Phosphosite changes in human skin-derived mast cells after 8 minutes of SCF stimulation (rows 1–202 of 1620)

Mast cells cultured from human skin were exposed to stem cell factor (SCF) at 10 ng/ml for 8 minutes, and PBS-treated cells served as controls. SCF activates the receptor tyrosine kinase KIT, which triggers MEK/ERK, PI3K/Akt and STAT5 signalling. Phosphopeptides were enriched by IMAC and compared by label-free mass spectrometry.

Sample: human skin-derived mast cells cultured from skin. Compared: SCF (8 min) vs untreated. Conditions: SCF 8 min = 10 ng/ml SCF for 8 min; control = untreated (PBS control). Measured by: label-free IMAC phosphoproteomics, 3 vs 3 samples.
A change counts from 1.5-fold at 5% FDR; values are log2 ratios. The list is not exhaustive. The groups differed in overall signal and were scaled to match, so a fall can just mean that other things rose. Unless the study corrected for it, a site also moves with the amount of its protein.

Of 6985 phosphorylation sites tested, 1218 were higher and 402 lower in “SCF 8 min” than in “control”.

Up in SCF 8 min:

| gene | site | accession | name | log2 ratio | consistent replicates |
| --- | --- | --- | --- | --- | --- |
| GTF2I | S103 | P78347 | General transcription factor II-I | +6.3 | 3/3 |
| BIN2 | S381 | A0A0A0MT10 | Bridging integrator 2 | +6.2 | 3/3 |
| CDC27 | S364 | P30260 | Cell division cycle protein 27 homolog | +5.6 | 2/2 |
| AHNAK | S135 | Q09666 | Neuroblast differentiation-associated protein AHNAK | +5.2 | 3/3 |
| LCP1 | S5 | P13796 | Plastin-2 | +5.1 | 3/3 |
| VWA7 | S461 | Q9Y334 | von Willebrand factor A domain-containing protein 7 | +5.1 | 3/3 |
| PIP4P1 | S162 | Q86T03 | Type 1 phosphatidylinositol 4,5-bisphosphate 4-phosphatase | +4.9 | 3/3 |
| ALDH1A1 | T337 | P00352 | Aldehyde dehydrogenase 1A1 | +4.8 | 3/3 |
| EIF4B | S422 | P23588 | Eukaryotic translation initiation factor 4B | +4.8 | 3/3 |
| KIT | Y747 | P10721 | Mast/stem cell growth factor receptor Kit | +4.7 | 3/3 |
| TNS1 | S974 | Q9HBL0 | Tensin-1 | +4.7 | 3/3 |
| SNX2 | T104 | O60749 | Sorting nexin-2 | +4.7 | 3/3 |
| SRPK2 | S494 | P78362 | SRSF protein kinase 2 | +4.6 | 3/3 |
| NHSL3 | S612 | Q9P206 | NHS-like protein 3 | +4.5 | 3/3 |
| TESPA1 | S7 | A2RU30 | Protein TESPA1 | +4.4 | 2/2 |
| DENND4C | S1225 | Q5VZ89 | DENN domain-containing protein 4C | +4.3 | 3/3 |
| PALLD | S893 | Q8WX93 | Palladin | +4.3 | 3/3 |
| MINDY1 | S103 | Q8N5J2 | Ubiquitin carboxyl-terminal hydrolase MINDY-1 | +4.3 | 3/3 |
| LMNA | S423 | P02545 | Prelamin-A/C | +4.2 | 3/3 |
| MPLKIP | S133 | Q8TAP9 | M-phase-specific PLK1-interacting protein | +4.2 | 3/3 |
| AP3D1 | S658 | O14617 | AP-3 complex subunit delta-1 | +4.1 | 3/3 |
| SLC9A1 | S703 | P19634 | Sodium/hydrogen exchanger 1 | +4.1 | 3/3 |
| AHNAK | S5110 | Q09666 | Neuroblast differentiation-associated protein AHNAK | +4.1 | 3/3 |
| ERCC5-201 | S214 | A0A090HNM7 | DNA repair protein complementing XP-G cells | +4.0 | 3/3 |
| RACGAP1 | S203 | Q9H0H5 | Rac GTPase-activating protein 1 | +3.9 | 3/3 |
| GBA2 | S882 | Q9HCG7 | Non-lysosomal glucosylceramidase | +3.9 | 2/2 |
| PPP1R12A | S507 | O14974 | Protein phosphatase 1 regulatory subunit 12A | +3.9 | 3/3 |
| BIN2 | S259 | A0A0A0MT10 | Bridging integrator 2 | +3.9 | 2/2 |
| NELFA | T277 | Q9H3P2 | Negative elongation factor A | +3.8 | 2/2 |
| PSME3 | S24 | P61289 | Proteasome activator complex subunit 3 | +3.8 | 3/3 |
| PXK | S315 | Q7Z7A4 | PX domain containing serine/threonine kinase like | +3.8 | 3/3 |
| BNIP3L | S118 | O60238 | BCL2/adenovirus E1B 19 kDa protein-interacting protein 3-like | +3.8 | 2/2 |
| BOD1L1 | S800 | Q8NFC6 | Biorientation of chromosomes in cell division protein 1-like 1 | +3.8 | 3/3 |
| SNX17 | S415 | Q15036 | Sorting nexin-17 | +3.8 | 3/3 |
| TRIM33 | S1119 | Q9UPN9 | E3 ubiquitin-protein ligase TRIM33 | +3.8 | 3/3 |
| MAP2K2 | S295 | P36507 | Dual specificity mitogen-activated protein kinase kinase 2 | +3.8 | 3/3 |
| VAT1 | S18 | Q99536 | Synaptic vesicle membrane protein VAT-1 homolog | +3.7 | 2/2 |
| LARP4B | S568 | Q92615 | La-related protein 4B | +3.7 | 3/3 |
| TOM1 | S462 | O60784 | Target of Myb1 membrane trafficking protein | +3.7 | 3/3 |
| AKAP12 | S286 | Q02952 | A-kinase anchor protein 12 | +3.7 | 3/3 |
| U2SURP | S244 | O15042 | U2 snRNP-associated SURP motif-containing protein | +3.7 | 3/3 |
| LARP1 | S766 | Q6PKG0 | La-related protein 1 | +3.7 | 3/3 |
| RBM34 | S14 | P42696 | RNA-binding protein 34 | +3.7 | 3/3 |
| UBAP1 | S146 | Q9NZ09 | Ubiquitin-associated protein 1 | +3.7 | 3/3 |
| TRIM28 | S473 | Q13263 | Transcription intermediary factor 1-beta | +3.6 | 3/3 |
| SEC16A | S1964 | O15027 | Protein transport protein Sec16A | +3.6 | 3/3 |
| EIF4G1 | S1231 | Q04637 | Eukaryotic translation initiation factor 4 gamma 1 | +3.6 | 3/3 |
| RTN4 | S7 | Q9NQC3 | Reticulon-4 | +3.6 | 3/3 |
| PHF14 | S835 | O94880 | PHD finger protein 14 | +3.6 | 3/3 |
| SYTL2 | S344 | Q9HCH5 | Synaptotagmin-like protein 2 | +3.6 | 3/3 |
| RAP1GAP2 | T593 | Q684P5 | Rap1 GTPase-activating protein 2 | +3.6 | 3/3 |
| KIT | S959 | P10721 | Mast/stem cell growth factor receptor Kit | +3.6 | 3/3 |
| AKT1S1 | T246 | Q96B36 | Proline-rich AKT1 substrate 1 | +3.5 | 3/3 |
| NFATC2 | S225 | Q13469 | Nuclear factor of activated T-cells, cytoplasmic 2 | +3.5 | 3/3 |
| LARP7 | S299 | Q4G0J3 | La-related protein 7 | +3.5 | 3/3 |
| GAB2 | S623 | Q9UQC2 | GRB2-associated-binding protein 2 | +3.5 | 3/3 |
| PLIN3 | S130 | O60664 | Perilipin-3 | +3.5 | 3/3 |
| STK10 | T952 | O94804 | Serine/threonine-protein kinase 10 | +3.5 | 2/2 |
| PTPRC | S1299 | P08575 | Receptor-type tyrosine-protein phosphatase C | +3.5 | 3/3 |
| CRTC3 | S443 | Q6UUV7 | CREB-regulated transcription coactivator 3 | +3.5 | 3/3 |
| NCOA6 | S1481 | Q14686 | Nuclear receptor coactivator 6 | +3.5 | 3/3 |
| AKAP13 | S2709 | Q12802 | A-kinase anchor protein 13 | +3.4 | 2/2 |
| KIT | Y823 | P10721 | Mast/stem cell growth factor receptor Kit | +3.4 | 2/2 |
| ELMSAN1 | S661 | A0A0A0MSU2 | ELM2 and SANT domain-containing protein 1 | +3.4 | 3/3 |
| FAM162A | S13 | Q96A26 | Protein FAM162A | +3.4 | 3/3 |
| TRRAP | S2077 | Q9Y4A5 | Transformation/transcription domain-associated protein | +3.4 | 3/3 |
| DYNC1LI1 | S516 | Q9Y6G9 | Cytoplasmic dynein 1 light intermediate chain 1 | +3.3 | 3/3 |

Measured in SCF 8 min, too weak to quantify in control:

| gene | residue | accession | name | replicates detected |
| --- | --- | --- | --- | --- |
| BRD8 | S1158 | Q9H0E9 | Bromodomain-containing protein 8 | 3/3 |
| PALM2AKAP2 | S606 | Q9Y2D5 | PALM2-AKAP2 fusion protein | 3/3 |
| MAPK1 | Y187 | P28482 | Mitogen-activated protein kinase 1 | 3/3 |
| MAPK1 | T185 | P28482 | Mitogen-activated protein kinase 1 | 3/3 |
| RBM17 | T224 | Q96I25 | Splicing factor 45 | 3/3 |
| MAP2K4 | S80 | P45985 | Dual specificity mitogen-activated protein kinase kinase 4 | 3/3 |
| MRPS31 | S179 | Q92665 | Small ribosomal subunit protein mS31 | 3/3 |
| NFATC3 | S344 | Q12968 | Nuclear factor of activated T-cells, cytoplasmic 3 | 3/3 |
| TNS1 | S1497 | Q9HBL0 | Tensin-1 | 3/3 |
| RAI14 | T249 | Q9P0K7 | Ankycorbin | 3/3 |
| AHNAK2 | S4897 | Q8IVF2 | Protein AHNAK2 | 3/3 |
| ELF1 | S333 | P32519 | ETS-related transcription factor Elf-1 | 3/3 |
| MICALL2 | T725 | Q8IY33 | MICAL-like protein 2 | 3/3 |
| POU2F1 | S385 | P14859 | POU domain, class 2, transcription factor 1 | 3/3 |
| RBBP6 | S1625 | Q7Z6E9 | E3 ubiquitin-protein ligase RBBP6 | 3/3 |
| TTYH2 | S444 | Q9BSA4 | Protein tweety homolog | 3/3 |
| GRAP2 | Y45 | O75791 | GRB2-related adapter protein 2 | 3/3 |
| CEACAM1 | S472 | P13688 | Cell adhesion molecule CEACAM1 | 3/3 |
| GAB2 | Y643 | Q9UQC2 | GRB2-associated-binding protein 2 | 3/3 |
| VSIR | S235 | Q9H7M9 | V-type immunoglobulin domain-containing suppressor of T-cell activation | 3/3 |
| STK17B | S12 | O94768 | Serine/threonine-protein kinase 17B | 3/3 |
| UBR4 | S362 | Q5T4S7 | E3 ubiquitin-protein ligase UBR4 | 3/3 |
| AFF4 | S836 | Q9UHB7 | AF4/FMR2 family member 4 | 3/3 |
| STIM1 | S621 | Q13586 | Stromal interaction molecule 1 | 3/3 |
| NUP153 | S338 | P49790 | Nuclear pore complex protein Nup153 | 3/3 |
| PLEC | S4406 | Q15149 | Plectin | 3/3 |
| VPS26B | S302 | Q4G0F5 | Vacuolar protein sorting-associated protein 26B | 3/3 |
| RASGRP2 | S394 | Q7LDG7 | RAS guanyl-releasing protein 2 | 3/3 |
| VAMP3 | S44 | Q15836 | Vesicle-associated membrane protein 3 | 3/3 |
| MAPK3 | Y204 | P27361 | Mitogen-activated protein kinase 3 | 3/3 |
| PNN | S96 | Q9H307 | Pinin | 3/3 |
| TOM1 | S160 | O60784 | Target of Myb1 membrane trafficking protein | 3/3 |
| ARHGAP35 | S589 | Q9NRY4 | Rho GTPase-activating protein 35 | 3/3 |
| TNS1 | S1045 | Q9HBL0 | Tensin-1 | 3/3 |
| LMNA | S406 | P02545 | Prelamin-A/C | 3/3 |
| SRCAP | S2466 | A0A0A0MS59 | Helicase SRCAP | 3/3 |
| ARHGEF2 | T679 | Q92974 | Rho guanine nucleotide exchange factor 2 | 3/3 |
| NBN | S397 | O60934 | Nibrin | 3/3 |
| SBF2 | S683 and/or Y685 | Q86WG5 | Myotubularin-related protein 13 | 3/3 |
| STMN1 | S25 | P16949 | Stathmin | 3/3 |
| PLPP6 | S26 | Q8IY26 | Polyisoprenoid diphosphate/phosphate phosphohydrolase PLPP6 | 3/3 |
| MARK2 | S40 | Q7KZI7 | Serine/threonine-protein kinase MARK2 | 3/3 |
| ARHGEF18 | S1348 | Q6ZSZ5 | Rho guanine nucleotide exchange factor 18 | 3/3 |
| XPC | S61 | Q01831 | DNA repair protein complementing XP-C cells | 3/3 |
| PTPN7 | T66 | P35236 | Tyrosine-protein phosphatase non-receptor type 7 | 3/3 |
| FOXK1 | S257 | P85037 | Forkhead box protein K1 | 3/3 |
| ABHD16A | T32 | O95870 | Abhydrolase domain-containing protein 16A | 3/3 |
| LRCH4 | S380 | O75427 | Leucine-rich repeat and calponin homology domain-containing protein 4 | 3/3 |
| TMEM245 | S325 | Q9H330 | Transmembrane protein 245 | 3/3 |
| EIF4B | S425 | P23588 | Eukaryotic translation initiation factor 4B | 3/3 |
| FOXO3 | S253 | O43524 | Forkhead box protein O3 | 3/3 |
| DTD1 | S196 | Q8TEA8 | D-aminoacyl-tRNA deacylase 1 | 3/3 |
| COBLL1 | S917 | Q53SF7 | Cordon-bleu protein-like 1 | 3/3 |
| WIZ | S983 | O95785 | Protein Wiz | 3/3 |
| TBC1D5 | S44 | Q92609 | TBC1 domain family member 5 | 3/3 |
| SRRM2 | T903 | Q9UQ35 | Serine/arginine repetitive matrix protein 2 | 3/3 |
| RAB3GAP1 | S537 | Q15042 | Rab3 GTPase-activating protein catalytic subunit | 3/3 |
| BIN2 | S263 | A0A0A0MT10 | Bridging integrator 2 | 3/3 |
| CAST | S366 | P20810 | Calpastatin | 3/3 |
| ZFYVE16 | S939 | Q7Z3T8 | Zinc finger FYVE domain-containing protein 16 | 3/3 |
| TMEM115 | S320 | Q12893 | Transmembrane protein 115 | 3/3 |
| PUF60 | T314 | Q9UHX1 | Poly(U)-binding-splicing factor PUF60 | 3/3 |
| MAPK3 | T202 | P27361 | Mitogen-activated protein kinase 3 | 3/3 |
| RHEX | S80 | Q6ZWK4 | Regulator of hemoglobinization and erythroid cell expansion protein | 3/3 |
| ZC3H18 | T677 | Q86VM9 | Zinc finger CCCH domain-containing protein 18 | 3/3 |
| POM121C/POM121 | S935 | A8CG34 | Nuclear envelope pore membrane protein POM 121C | 3/3 |
| TRAPPC12 | S182 | Q8WVT3 | Trafficking protein particle complex subunit 12 | 3/3 |
| CARMIL1 | S1280 | Q5VZK9 | F-actin-uncapping protein LRRC16A | 3/3 |

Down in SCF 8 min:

| symbol | site | protein id | protein | log2 ratio | consistent replicates |
| --- | --- | --- | --- | --- | --- |
| HSPH1 | S809 | Q92598 | Heat shock protein 105 kDa | -4.9 | 2/2 |
| SRRM1 | S260 | Q8IYB3 | Serine/arginine repetitive matrix protein 1 | -4.4 | 2/2 |
| CIC | S1345 | Q96RK0 | Protein capicua homolog | -4.3 | 2/2 |
| ERCC5-201 | S216 | A0A090HNM7 | DNA repair protein complementing XP-G cells | -4.1 | 3/3 |
| SRRM2 | T1531 | Q9UQ35 | Serine/arginine repetitive matrix protein 2 | -3.8 | 3/3 |
| AHNAK | S5739 | Q09666 | Neuroblast differentiation-associated protein AHNAK | -3.8 | 3/3 |
| TRPC4 | T675 | Q9UBN4 | Short transient receptor potential channel 4 | -3.4 | 2/2 |
| METTL14 | S399 | Q9HCE5 | N(6)-adenosine-methyltransferase non-catalytic subunit METTL14 | -3.3 | 3/3 |
| MEF2D | S251 | Q14814 | Myocyte-specific enhancer factor 2D | -3.2 | 3/3 |
| DMXL2 | S1400 | Q8TDJ6 | DmX-like protein 2 | -3.1 | 3/3 |
| MICALL2 | S247 | Q8IY33 | MICAL-like protein 2 | -3.1 | 2/2 |
| DCP1A | S315 | Q9NPI6 | mRNA-decapping enzyme 1A | -3.0 | 2/2 |
| HNRNPU | S4 | Q00839 | Heterogeneous nuclear ribonucleoprotein U | -2.9 | 3/3 |
| RPRD2 | S479 | Q5VT52 | Regulation of nuclear pre-mRNA domain-containing protein 2 | -2.8 | 3/3 |
| NHSL3 | S504 | Q9P206 | NHS-like protein 3 | -2.8 | 3/3 |
| LMO7 | S926 | Q8WWI1 | LIM domain only protein 7 | -2.8 | 2/2 |
| PPIP5K2 | S1006 | O43314 | Inositol hexakisphosphate and diphosphoinositol-pentakisphosphate kinase 2 | -2.8 | 2/2 |
| YAF2 | S6 | Q8IY57 | YY1-associated factor 2 | -2.6 | 3/3 |
| CCNK | S340 | O75909 | Cyclin-K | -2.5 | 3/3 |
| SLC39A10 | T540 | Q9ULF5 | Zinc transporter ZIP10 | -2.5 | 2/2 |
| MAP4K4/MINK1/TNIK | T181 | O95819 | Mitogen-activated protein kinase kinase kinase kinase 4 | -2.5 | 3/3 |
| MICALL2 | S143 | Q8IY33 | MICAL-like protein 2 | -2.4 | 2/2 |
| SOWAHC | S213 | Q53LP3 | Ankyrin repeat domain-containing protein SOWAHC | -2.4 | 2/2 |
| TBC1D2 | S920 | Q9BYX2 | TBC1 domain family member 2A | -2.3 | 3/3 |
| HDC | S484 | P19113 | Histidine decarboxylase | -2.3 | 3/3 |
| SRRM2 | S2664 | Q9UQ35 | Serine/arginine repetitive matrix protein 2 | -2.3 | 3/3 |
| HTATSF1 | S387 | O43719 | 17S U2 SnRNP complex component HTATSF1 | -2.2 | 3/3 |
| FMNL1 | S184 | O95466 | Formin-like protein 1 | -2.2 | 3/3 |
| ATXN2 | S728 | Q99700 | Ataxin-2 | -2.2 | 2/2 |
| KIT | S967 | P10721 | Mast/stem cell growth factor receptor Kit | -2.2 | 3/3 |
| FMNL1 | S1031 | O95466 | Formin-like protein 1 | -2.2 | 3/3 |
| DPM1 | S9 | O60762 | Dolichol-phosphate mannosyltransferase subunit 1 | -2.2 | 3/3 |
| ARHGAP45 | S25 | Q92619 | Rho GTPase-activating protein 45 | -2.1 | 3/3 |
| RSRC2 | S4 | Q7L4I2 | Arginine/serine-rich coiled-coil protein 2 | -2.1 | 3/3 |
| TOR1AIP1 | S156 and/or S157 | Q5JTV8 | Torsin-1A-interacting protein 1 | -2.1 | 3/3 |
| TNS1 | S1373 | Q9HBL0 | Tensin-1 | -2.1 | 2/2 |
| RPS2 | S281 | P15880 | Small ribosomal subunit protein uS5 | -2.1 | 2/2 |
| PRPF38B | S529 | Q5VTL8 | Pre-mRNA-splicing factor 38B | -2.1 | 3/3 |
| CLIP2 | S42 | Q9UDT6 | CAP-Gly domain-containing linker protein 2 | -2.0 | 3/3 |
| PPP1R3D | S78 | O95685 | Protein phosphatase 1 regulatory subunit 3D | -2.0 | 2/2 |
| NHERF1 | S269 | O14745 | Na(+)/H(+) exchange regulatory cofactor NHE-RF1 | -2.0 | 3/3 |
| EVI2B | S294 | P34910 | Protein EVI2B | -2.0 | 3/3 |
| BCAS3 | S480 | Q9H6U6 | BCAS3 microtubule associated cell migration factor | -2.0 | 2/2 |
| HECTD1 | S1487 | Q9ULT8 | E3 ubiquitin-protein ligase HECTD1 | -2.0 | 3/3 |
| MPRIP | S362 | Q6WCQ1 | Myosin phosphatase Rho-interacting protein | -2.0 | 2/2 |
| EXOC1 | S470 | Q9NV70 | Exocyst complex component 1 | -2.0 | 3/3 |
| WDR44 | S344 | Q5JSH3 | WD repeat-containing protein 44 | -2.0 | 2/2 |
| GCSAML | S94 | Q5JQS6 | Germinal center-associated signaling and motility-like protein | -2.0 | 3/3 |
| MICALL1 | S578 | Q8N3F8 | MICAL-like protein 1 | -2.0 | 3/3 |
| TMEM154 | S155 | Q6P9G4 | Transmembrane protein 154 | -2.0 | 3/3 |
| LMO7 | S895 | Q8WWI1 | LIM domain only protein 7 | -2.0 | 3/3 |
| NHSL3 | S858 | Q9P206 | NHS-like protein 3 | -1.9 | 3/3 |
| ARL6IP4 | S182 | Q66PJ3 | ADP-ribosylation factor-like protein 6-interacting protein 4 | -1.9 | 2/2 |
| KAT7 | S57 | O95251 | Histone acetyltransferase KAT7 | -1.9 | 3/3 |
| AHNAK | S5851 | Q09666 | Neuroblast differentiation-associated protein AHNAK | -1.9 | 3/3 |
| STIM1 | S575 | Q13586 | Stromal interaction molecule 1 | -1.9 | 3/3 |
| SH3BP1 | T626 | Q9Y3L3 | SH3 domain-binding protein 1 | -1.9 | 2/2 |
| EVA1A | S114 | Q9H8M9 | Protein eva-1 homolog A | -1.9 | 2/2 |
| ACIN1 | S729 | Q9UKV3 | Apoptotic chromatin condensation inducer in the nucleus | -1.9 | 3/3 |
| VIM | S438 | P08670 | Vimentin | -1.9 | 2/2 |
| HYCC2 | T306 | Q8IXS8 | Hyccin 2 | -1.9 | 3/3 |
| ATXN2 | S784 | Q99700 | Ataxin-2 | -1.8 | 3/3 |
| TPPP | S160 | O94811 | Tubulin polymerization-promoting protein | -1.8 | 2/2 |
| DDHD1 | S8 | A0A087X0H7 | Phospholipase DDHD1 | -1.8 | 2/2 |
| TANK | S129 | Q92844 | TRAF family member-associated NF-kappa-B activator | -1.8 | 3/3 |
| ITSN2 | S867 | A0A087WVF7 | Intersectin-2 | -1.8 | 3/3 |
| STXBP5 | S780 | Q5T5C0 | Syntaxin-binding protein 5 | -1.8 | 3/3 |

The activation-loop sites of ERK2 (MAPK1 T185 and Y187) were detected only in stimulated cells, and KIT itself gains phosphorylation at Y747. Phosphorylation of MAP2K4 S80 and NFATC3 S344 was also detected only after stimulation, so the response reaches other kinase cascades and transcription factors beyond ERK.